**Dipeptide transport system permease protein DppB (dppB) in Escherichia coli [P0AEF8]**

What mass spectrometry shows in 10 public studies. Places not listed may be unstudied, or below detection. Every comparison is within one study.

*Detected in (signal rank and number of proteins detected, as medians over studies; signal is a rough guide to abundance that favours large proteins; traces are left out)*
bdelloplasts (Escherichia coli with Bdellovibrio bacteriovorus) | rank 310 of 670 (1 study)
biofilm | rank 850 of 2400 (1 study)

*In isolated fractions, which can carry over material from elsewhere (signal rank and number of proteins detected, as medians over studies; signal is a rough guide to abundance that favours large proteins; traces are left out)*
cultured cells, protein aggregates | rank 670 of 2400 (1 study)

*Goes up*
relA spoT double mutant vs wild type — Escherichia coli MG1655 cultures grown to mid-log phase — quantified only in relA spoT (n=3)
sdsR deletion vs wild type — Escherichia coli K-12 MG1655 cells grown in Gutnick minimal medium and nitrogen-starved for 24 h — 1.3× (n=3)
hfq deletion vs wild type — Escherichia coli K-12 MG1655 cells grown in Gutnick minimal medium and nitrogen-starved for 24 h — 2× (n=3)
evolved K4Me2 vs K4e parental strain, during mevalonate production — engineered formatotrophic Escherichia coli K4 strains carrying the mevalonate pathway plasmid — 2.2× (n=4)
evolved K4Me2 vs K4e parental strain — engineered formatotrophic Escherichia coli K4 strains — 1.7× (n=3)
tolC ybjP double deletion vs wild type, stationary phase — Escherichia coli BW25113 cells grown in Mueller Hinton broth, stationary phase — 3.9× (n=3)

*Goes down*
fur deletion vs wild type, anaerobic growth — uropathogenic Escherichia coli CFT073 cells grown in MOPS glucose minimal medium — 13× (n=3)
fur deletion vs wild type, aerobic growth — Escherichia coli K-12 MG1655 cells grown in MOPS glucose minimal medium — 4.6× (n=3)
glucose plus casamino acids vs glucose only, wild type — Escherichia coli BW25113 cells grown in M9 minimal medium — 2× (n=3)
tolC ybjP double deletion vs wild type, exponential phase — Escherichia coli BW25113 cells grown in Mueller Hinton broth, exponential phase — 14× (n=3)

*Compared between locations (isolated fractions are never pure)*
Tris/Triton X-100-soluble fraction vs Tris-soluble fraction — Escherichia coli K-12 MG1655 cells grown in LB to early stationary phase — quantified only in Triton-soluble (n=3)